Synaptotagmin-11 (Syt11), Rattus norvegicus [O08835]

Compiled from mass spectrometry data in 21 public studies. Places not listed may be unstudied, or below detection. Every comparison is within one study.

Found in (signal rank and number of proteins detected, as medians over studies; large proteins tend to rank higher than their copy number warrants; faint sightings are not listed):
spinal cord | no. 1800 of 5500 (4 studies, 1100 to 2000)
oligodendrocyte precursor cells | no. 1500 of 3400 (1 study)
cortical neurons | no. 2000 of 4700 (1 study)
cerebellar white matter | no. 2300 of 4900 (1 study)
cerebellum molecular layer | no. 2300 of 5100 (1 study)
hippocampus | no. 3000 of 8000 (3 studies, 2900 to 4200)
trigeminal ganglion | no. 2800 of 4800 (1 study)
frontal cortex | no. 3300 of 5800 (2 studies, 3000 to 3600)
medial amygdala | no. 3000 of 4500 (1 study)
neurointermediate lobe of pituitary | no. 4200 of 7800 (1 study)
cultured neuronal cells | no. 4300 of 6300 (1 study)
INS-1E cells | no. 6600 of 10000 (1 study)

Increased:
spinal cord of adult Sprague-Dawley rats | cryoapplication spinal cord injury site vs intact (15 h) | 1.5-fold (n=2)

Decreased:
hearts of young Sprague-Dawley rats, males and females pooled | doxorubicin vs saline | 1.7-fold (n=6)
membrane-enriched fraction of rat L6 myoblast cell line differentiated into myotubes | 3 days of differentiation vs undifferentiated myoblasts | 1.3-fold (n=3)
membrane-enriched fraction of rat L6 myoblast cell line differentiated into myotubes | 7-day myotubes vs undifferentiated myoblasts | 1.3-fold (n=3)

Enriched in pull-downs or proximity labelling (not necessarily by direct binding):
pull-downs from primary rat cortical neuron cultures | Lys63-ubiquitin pull-down vs control pull-down | 27-fold (n=3)

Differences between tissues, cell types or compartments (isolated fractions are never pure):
Rattus norvegicus brain | synaptic vesicle fraction vs synaptosome fraction | 2.6-fold higher (n=3)
Rattus norvegicus INS-1E cells | membrane fraction vs total lysate | 2.1-fold higher (n=3)